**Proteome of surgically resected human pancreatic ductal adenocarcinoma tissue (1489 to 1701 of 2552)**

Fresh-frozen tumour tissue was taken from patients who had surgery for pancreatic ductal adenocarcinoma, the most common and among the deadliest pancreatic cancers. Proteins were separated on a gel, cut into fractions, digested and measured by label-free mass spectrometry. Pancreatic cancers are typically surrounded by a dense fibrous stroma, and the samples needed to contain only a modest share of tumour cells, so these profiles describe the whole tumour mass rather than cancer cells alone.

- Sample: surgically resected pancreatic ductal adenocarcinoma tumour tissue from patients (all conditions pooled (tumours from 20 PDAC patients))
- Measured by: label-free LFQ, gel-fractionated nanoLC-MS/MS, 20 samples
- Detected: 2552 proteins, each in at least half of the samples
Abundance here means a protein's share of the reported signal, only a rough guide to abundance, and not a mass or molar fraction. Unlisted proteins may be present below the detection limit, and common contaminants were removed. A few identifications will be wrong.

| Gene | Protein name | Amount (ppm) | Seen in |
| --- | --- | --- | --- |
| KLC1 | Kinesin light chain 1 | 27 | 20/20 |
| BPI | Bactericidal permeability-increasing protein | 27 | 13/20 |
| CHMP4B | Charged multivesicular body protein 4b | 27 | 14/20 |
| PFDN2 | Prefoldin subunit 2 | 27 | 19/20 |
| SARNP | SAP domain-containing ribonucleoprotein | 26 | 17/20 |
| NPTN | Neuroplastin | 26 | 19/20 |
| EWSR1 | RNA-binding protein EWS | 26 | 18/20 |
| NCLN | BOS complex subunit NCLN | 26 | 19/20 |
| HNRNPDL | Heterogeneous nuclear ribonucleoprotein D-like | 26 | 17/20 |
| TP53I3 | Quinone oxidoreductase PIG3 | 26 | 16/20 |
| CSK/MATK | Tyrosine-protein kinase CSK | 26 | 20/20 |
| NOP58 | Nucleolar protein 58 | 26 | 18/20 |
| SRM | Spermidine synthase | 26 | 20/20 |
| NQO2 | Ribosyldihydronicotinamide dehydrogenase [quinone] | 26 | 14/20 |
| ITPA | Inosine triphosphate pyrophosphatase | 26 | 16/20 |
| SH3GLB1 | Endophilin-B1 | 26 | 19/20 |
| PSMB10 | Proteasome subunit beta type-10 | 26 | 17/20 |
| SLC35A4 | SLC35A4 upstream open reading frame protein | 26 | 19/20 |
| LAMTOR1 | Ragulator complex protein LAMTOR1 | 26 | 20/20 |
| NDUFB4 | NADH dehydrogenase [ubiquinone] 1 beta subcomplex subunit 4 | 26 | 17/20 |
| HMGCL/HMGCLL1 | Hydroxymethylglutaryl-CoA lyase, mitochondrial | 26 | 19/20 |
| NIT1 | Deaminated glutathione amidase | 26 | 19/20 |
| ANP32A/ANP32D | Acidic leucine-rich nuclear phosphoprotein 32 family member A | 26 | 14/20 |
| RPS7 | Small ribosomal subunit protein eS7 | 26 | 16/20 |
| SLC4A1 | Band 3 anion transport protein | 26 | 16/20 |
| SNAP23 | Synaptosomal-associated protein 23 | 26 | 20/20 |
| STAT2 | Signal transducer and activator of transcription 2 | 26 | 19/20 |
| IFIT3 | Interferon-induced protein with tetratricopeptide repeats 3 | 26 | 18/20 |
| RAB23 | Ras-related protein Rab-23 | 26 | 18/20 |
| NCEH1 | Neutral cholesterol ester hydrolase 1 | 26 | 18/20 |
| PFN2 | Profilin-2 | 26 | 15/20 |
| SEPHS1 | Selenide, water dikinase 1 | 25 | 17/20 |
| ATP6V1G1/ATP6V1G2 | V-type proton ATPase subunit G 1 | 25 | 16/20 |
| PDCD4 | Programmed cell death protein 4 | 25 | 19/20 |
| IGHV1-46 | Immunoglobulin heavy variable 1-46 | 25 | 11/20 |
| KRAS | GTPase KRas | 25 | 15/20 |
| PRKAR1A/PRKAR1B | cAMP-dependent protein kinase type I-alpha regulatory subunit | 25 | 20/20 |
| GLS | Glutaminase kidney isoform, mitochondrial | 25 | 16/20 |
| CAVIN3 | Caveolae-associated protein 3 | 25 | 17/20 |
| KANK2 | KN motif and ankyrin repeat domain-containing protein 2 | 25 | 19/20 |
| PHGDH | D-3-phosphoglycerate dehydrogenase | 25 | 19/20 |
| BST1 | ADP-ribosyl cyclase/cyclic ADP-ribose hydrolase 2 | 25 | 17/20 |
| SYNPO2 | Synaptopodin-2 | 25 | 18/20 |
| VWF | von Willebrand factor | 25 | 19/20 |
| ALDH6A1 | Methylmalonate-semialdehyde/malonate-semialdehyde dehydrogenase [acylating], mitochondrial | 25 | 15/20 |
| GMPS | GMP synthase [glutamine-hydrolyzing] | 25 | 18/20 |
| ARL3 | ADP-ribosylation factor-like protein 3 | 25 | 15/20 |
| PSMD4 | 26S proteasome non-ATPase regulatory subunit 4 | 25 | 18/20 |
| PARP4 | Protein mono-ADP-ribosyltransferase PARP4 | 25 | 19/20 |
| ATP6V1E1/ATP6V1E2 | V-type proton ATPase subunit E 1 | 25 | 19/20 |
| PIN1/PIN1P1 | Peptidyl-prolyl cis-trans isomerase NIMA-interacting 1 | 25 | 16/20 |
| ADSL | Adenylosuccinate lyase | 24 | 19/20 |
| RDH11 | Retinol dehydrogenase 11 | 24 | 17/20 |
| RPS13 | Small ribosomal subunit protein uS15 | 24 | 15/20 |
| STX4 | Syntaxin-4 | 24 | 19/20 |
| LYPLA2 | Acyl-protein thioesterase 2 | 24 | 14/20 |
| MOB1A/MOB1B | MOB kinase activator 1A | 24 | 20/20 |
| PPM1A | Protein phosphatase 1A | 24 | 19/20 |
| IDE | Insulin-degrading enzyme | 24 | 20/20 |
| GRN | Progranulin | 24 | 17/20 |
| DPEP1 | Dipeptidase 1 | 24 | 14/20 |
| EIF3J | Eukaryotic translation initiation factor 3 subunit J | 24 | 16/20 |
| GUK1 | Guanylate kinase | 24 | 17/20 |
| AP1M1 | AP-1 complex subunit mu-1 | 24 | 19/20 |
| ATP2B4 | Plasma membrane calcium-transporting ATPase 4 | 24 | 19/20 |
| EPCAM | Epithelial cell adhesion molecule | 24 | 14/20 |
| IL4I1 | L-amino-acid oxidase | 24 | 13/20 |
| ALDH1A3 | Retinaldehyde dehydrogenase 3 | 24 | 19/20 |
| C1QBP | Complement component 1 Q subcomponent-binding protein, mitochondrial | 24 | 19/20 |
| ATP5F1D | ATP synthase F(1) complex subunit delta, mitochondrial | 24 | 12/20 |
| HINT2 | Adenosine 5'-monophosphoramidase HINT2 | 23 | 16/20 |
| RAB32 | Ras-related protein Rab-32 | 23 | 18/20 |
| TSTD1 | Thiosulfate:glutathione sulfurtransferase | 23 | 14/20 |
| NDUFV1 | NADH dehydrogenase [ubiquinone] flavoprotein 1, mitochondrial | 23 | 18/20 |
| RPS25 | Small ribosomal subunit protein eS25 | 23 | 10/20 |
| AP2M1 | AP-2 complex subunit mu | 23 | 17/20 |
| HUWE1 | E3 ubiquitin-protein ligase HUWE1 | 23 | 19/20 |
| ARL1 | ADP-ribosylation factor-like protein 1 | 23 | 18/20 |
| ACAT2 | Acetyl-CoA acetyltransferase, cytosolic | 23 | 18/20 |
| RER1 | Protein RER1 | 23 | 16/20 |
| GYS1 | Glycogen [starch] synthase, muscle | 23 | 14/20 |
| PRPH | Peripherin | 23 | 14/20 |
| SNX9 | Sorting nexin-9 | 23 | 20/20 |
| ACOT1/ACOT2 | Acyl-coenzyme A thioesterase 1 | 23 | 15/20 |
| RPL30 | Large ribosomal subunit protein eL30 | 23 | 16/20 |
| NT5E | 5'-nucleotidase | 23 | 19/20 |
| TSG101 | Tumor susceptibility gene 101 protein | 23 | 18/20 |
| FAF2 | FAS-associated factor 2 | 23 | 18/20 |
| ITGA5 | Integrin alpha-5 | 23 | 19/20 |
| LEMD2 | LEM domain-containing protein 2 | 23 | 16/20 |
| SRP68 | Signal recognition particle subunit SRP68 | 23 | 20/20 |
| CAPRIN1 | Caprin-1 | 23 | 16/20 |
| PAWR | PRKC apoptosis WT1 regulator protein | 23 | 18/20 |
| PITRM1 | Presequence protease, mitochondrial | 23 | 20/20 |
| SAMM50 | Sorting and assembly machinery component 50 homolog | 23 | 18/20 |
| RAB31 | Ras-related protein Rab-31 | 23 | 17/20 |
| CBFB | Core-binding factor subunit beta | 23 | 16/20 |
| BROX | BRO1 domain-containing protein BROX | 23 | 19/20 |
| DYNLL2 | Dynein light chain 2, cytoplasmic | 23 | 15/20 |
| DHRS7 | Dehydrogenase/reductase SDR family member 7 | 23 | 17/20 |
| TMEM119 | Transmembrane protein 119 | 23 | 12/20 |
| CRYL1 | Lambda-crystallin homolog | 23 | 18/20 |
| POGLUT3 | Protein O-glucosyltransferase 3 | 22 | 20/20 |
| USP9X/USP9Y | Ubiquitin carboxyl-terminal hydrolase 9X | 22 | 20/20 |
| PDXDC1/PDXDC2P | Pyridoxal-dependent decarboxylase domain-containing protein 1 | 22 | 18/20 |
| NMES1 | Normal mucosa of esophagus-specific gene 1 protein | 22 | 15/20 |
| PITPNA | Phosphatidylinositol transfer protein alpha isoform | 22 | 16/20 |
| NIPSNAP1 | Protein NipSnap homolog 1 | 22 | 13/20 |
| RAP1GDS1 | Rap1 GTPase-GDP dissociation stimulator 1 | 22 | 20/20 |
| PRRC1 | Protein PRRC1 | 22 | 15/20 |
| RPS20 | Small ribosomal subunit protein uS10 | 22 | 11/20 |
| SVIL | Supervillin | 22 | 19/20 |
| EIF3D | Eukaryotic translation initiation factor 3 subunit D | 22 | 17/20 |
| APOC3 | Apolipoprotein C-III | 22 | 16/20 |
| GMPPA | Mannose-1-phosphate guanylyltransferase regulatory subunit alpha | 22 | 18/20 |
| COPS6 | COP9 signalosome complex subunit 6 | 22 | 16/20 |
| PREB | Guanine nucleotide-exchange factor SEC12 | 22 | 13/20 |
| MTAP | S-methyl-5'-thioadenosine phosphorylase | 22 | 18/20 |
| DCXR | L-xylulose reductase | 22 | 14/20 |
| AP3B1/AP3B2 | AP-3 complex subunit beta-1 | 22 | 18/20 |
| STARD10 | START domain-containing protein 10 | 22 | 14/20 |
| NUCKS1 | Nuclear ubiquitous casein and cyclin-dependent kinase substrate 1 | 22 | 15/20 |
| CPE | Carboxypeptidase E | 22 | 14/20 |
| NOMO2/NOMO1/NOMO3 | BOS complex subunit NOMO2 | 22 | 20/20 |
| STAT5B | Signal transducer and activator of transcription 5B | 22 | 19/20 |
| GNA11/GNA12/GNAZ | Guanine nucleotide-binding protein subunit alpha-11 | 22 | 18/20 |
| SF1 | Splicing factor 1 | 22 | 18/20 |
| RBM8A | RNA-binding protein 8A | 22 | 19/20 |
| SNTB2 | Beta-2-syntrophin | 22 | 18/20 |
| NDRG2 | Protein NDRG2 | 22 | 15/20 |
| DDRGK1 | DDRGK domain-containing protein 1 | 22 | 15/20 |
| DNAJA1 | DnaJ homolog subfamily A member 1 | 22 | 17/20 |
| SCFD1 | Sec1 family domain-containing protein 1 | 21 | 16/20 |
| EIF3H | Eukaryotic translation initiation factor 3 subunit H | 21 | 17/20 |
| RPL22/RPL22L1 | Large ribosomal subunit protein eL22 | 21 | 13/20 |
| DAZAP1 | DAZ-associated protein 1 | 21 | 18/20 |
| AGA | N(4)-(beta-N-acetylglucosaminyl)-L-asparaginase | 21 | 19/20 |
| PBDC1 | Protein PBDC1 | 21 | 15/20 |
| FCER1G | High affinity immunoglobulin epsilon receptor subunit gamma | 21 | 15/20 |
| PCBD1 | Pterin-4-alpha-carbinolamine dehydratase | 21 | 13/20 |
| NAE1 | NEDD8-activating enzyme E1 regulatory subunit | 21 | 20/20 |
| ENAH | Protein enabled homolog | 21 | 17/20 |
| ERAP2 | Endoplasmic reticulum aminopeptidase 2 | 21 | 16/20 |
| TRIM25 | E3 ubiquitin/ISG15 ligase TRIM25 | 21 | 20/20 |
| AIMP2 | Aminoacyl tRNA synthase complex-interacting multifunctional protein 2 | 21 | 17/20 |
| RAB27A | Ras-related protein Rab-27A | 21 | 18/20 |
| UBE2K | Ubiquitin-conjugating enzyme E2 K | 21 | 18/20 |
| MXRA7 | Matrix-remodeling-associated protein 7 | 21 | 19/20 |
| TBXAS1 | Thromboxane-A synthase | 21 | 19/20 |
| SPCS1 | Signal peptidase complex subunit 1 | 21 | 16/20 |
| PPP2R2A/PPP2R2D/PPP2R2C/… | Serine/threonine-protein phosphatase 2A 55 kDa regulatory subunit B alpha isoform | 21 | 20/20 |
| API5 | Apoptosis inhibitor 5 | 21 | 18/20 |
| SRRT | Serrate RNA effector molecule homolog | 21 | 20/20 |
| ARPC1A | Actin-related protein 2/3 complex subunit 1A | 21 | 16/20 |
| MAN2B1 | Lysosomal alpha-mannosidase | 21 | 20/20 |
| XPO7 | Exportin-7 | 21 | 18/20 |
| GGH | Gamma-glutamyl hydrolase | 21 | 18/20 |
| UFL1 | E3 UFM1-protein ligase 1 | 21 | 18/20 |
| ATP6V1H | V-type proton ATPase subunit H | 21 | 19/20 |
| RPL10/RPL10L | Large ribosomal subunit protein uL16 | 20 | 14/20 |
| AMPD2 | AMP deaminase 2 | 20 | 17/20 |
| MRC1 | Macrophage mannose receptor 1 | 20 | 16/20 |
| ELN | Elastin | 20 | 16/20 |
| HSP90AB2P | Putative heat shock protein HSP 90-beta 2 | 20 | 13/20 |
| PSMB5 | Proteasome subunit beta type-5 | 20 | 17/20 |
| JPT1 | Jupiter microtubule associated homolog 1 | 20 | 14/20 |
| AKR1C2 | Aldo-keto reductase family 1 member C2 | 20 | 14/20 |
| GPS1 | COP9 signalosome complex subunit 1 | 20 | 19/20 |
| NOP56 | Nucleolar protein 56 | 20 | 13/20 |
| PLAA | Phospholipase A-2-activating protein | 20 | 20/20 |
| KPNA4 | Importin subunit alpha-3 | 20 | 18/20 |
| POFUT1 | GDP-fucose protein O-fucosyltransferase 1 | 20 | 19/20 |
| NDUFA10 | NADH dehydrogenase [ubiquinone] 1 alpha subcomplex subunit 10, mitochondrial | 20 | 17/20 |
| PKP3 | Plakophilin-3 | 20 | 18/20 |
| ADPRS | ADP-ribosylhydrolase ARH3 | 20 | 18/20 |
| RAB18 | Ras-related protein Rab-18 | 20 | 18/20 |
| ITGA3 | Integrin alpha-3 | 20 | 18/20 |
| TBL2 | Transducin beta-like protein 2 | 20 | 15/20 |
| HECTD3 | E3 ubiquitin-protein ligase HECTD3 | 20 | 10/20 |
| NDUFA5 | NADH dehydrogenase [ubiquinone] 1 alpha subcomplex subunit 5 | 20 | 18/20 |
| SCO1 | Protein SCO1 homolog, mitochondrial | 20 | 14/20 |
| CCDC47 | PAT complex subunit CCDC47 | 20 | 18/20 |
| SAA4 | Serum amyloid A-4 protein | 20 | 15/20 |
| ACAA1 | 3-ketoacyl-CoA thiolase, peroxisomal | 20 | 18/20 |
| IGHV5-51 | Immunoglobulin heavy variable 5-51 | 20 | 20/20 |
| MAP1B | Microtubule-associated protein 1B | 20 | 18/20 |
| HM13 | Signal peptide peptidase | 20 | 19/20 |
| RCN2 | Reticulocalbin-2 | 20 | 15/20 |
| ROCK1 | Rho-associated protein kinase 1 | 20 | 20/20 |
| OCIAD1 | OCIA domain-containing protein 1 | 20 | 20/20 |
| OAS2 | 2'-5'-oligoadenylate synthase 2 | 20 | 14/20 |
| GPX8 | Probable glutathione peroxidase 8 | 20 | 16/20 |
| EIF4G2 | Eukaryotic translation initiation factor 4 gamma 2 | 20 | 19/20 |
| PPP5C | Serine/threonine-protein phosphatase 5 | 20 | 19/20 |
| MYO1E | Unconventional myosin-Ie | 20 | 19/20 |
| INF2 | Inverted formin-2 | 19 | 18/20 |
| SMS | Spermine synthase | 19 | 19/20 |
| SRP72 | Signal recognition particle subunit SRP72 | 19 | 18/20 |
| C4A | Complement C4-A | 19 | 15/20 |
| DNAJA2 | DnaJ homolog subfamily A member 2 | 19 | 16/20 |
| ATP6V1C1/ATP6V1C2 | V-type proton ATPase subunit C 1 | 19 | 17/20 |
| RBM39 | RNA-binding protein 39 | 19 | 16/20 |
| KGD4 | Alpha-ketoglutarate dehydrogenase component 4 | 19 | 17/20 |
| FCGR3A | Low affinity immunoglobulin gamma Fc region receptor III-A | 19 | 20/20 |
| PSMD14 | 26S proteasome non-ATPase regulatory subunit 14 | 19 | 14/20 |
| TRIP6 | Thyroid receptor-interacting protein 6 | 19 | 17/20 |
| PLD3 | 5'-3' exonuclease PLD3 | 19 | 20/20 |
| POF1B | Protein POF1B | 19 | 17/20 |
| TOP1 | DNA topoisomerase 1 | 19 | 18/20 |
| NRP1 | Neuropilin-1 | 19 | 15/20 |
| PCYT1A | Choline-phosphate cytidylyltransferase A | 19 | 19/20 |
| UQCRQ | Cytochrome b-c1 complex subunit 8 | 19 | 14/20 |
| CTRB2 | Chymotrypsinogen B2 | 19 | 13/20 |